Title: Bos taurus Short/branched chain specific acyl-CoA dehydrogenase, mitochondrial (ACADSB) [Q5EAD4]

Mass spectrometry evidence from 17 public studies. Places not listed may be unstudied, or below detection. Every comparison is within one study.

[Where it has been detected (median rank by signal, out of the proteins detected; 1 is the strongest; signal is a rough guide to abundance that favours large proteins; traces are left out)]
- kidney  #250 of 5200 (1 study)
- rumen wall  #100 of 560 (1 study)
- rumen epithelium  #370 of 3000 (1 study)
- 4-6 cell embryo  #320 of 1600 (1 study)
- cumulus cells  #380 of 2100 (1 study)
- 8-12 cell embryo  #360 of 1600 (1 study)
- oocytes  #260 of 840 (1 study)
- embryo  #400 of 1700 (1 study)
- submandibular gland  #700 of 3100 (1 study)
- anterior pituitary  #830 of 3800 (1 study)
- myoblasts  #1100 of 4800 (1 study)
- arcuate nucleus  #1100 of 4300 (1 study)
- blastocyst  #910 of 2000 (1 study)
- cerebral cortex  #740 of 1200 (1 study)
- granulosa cells  #1400 of 4100 (1 study)
- testis  #1400 of 4400 (1 study)

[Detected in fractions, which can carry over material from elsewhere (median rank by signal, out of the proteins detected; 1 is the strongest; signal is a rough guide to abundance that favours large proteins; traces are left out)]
- heart, mitochondria  #160 of 3500 (1 study)
- oviduct, decellularized extracellular matrix  #290 of 2500 (1 study)
- endometrium, decellularized extracellular matrix  #340 of 1900 (1 study)
- ovarian cortex, decellularized extracellular matrix  #400 of 1900 (1 study)
- ovarian medulla, decellularized extracellular matrix  #490 of 2200 (1 study)

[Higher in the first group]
- corpus luteum of German Fleckvieh dairy cows | estrous cycle day 8-12 vs day 5-7 | 6× (n=8)
- corpus luteum of German Fleckvieh dairy cows | pregnancy month >7 vs month 1-2 | 1.9× (n=8)
- primary bovine myoblast lines derived from skeletal muscle and expanded in culture | conventional differentiation medium vs undifferentiated myoblasts in myoblast medium | 2× (n=2)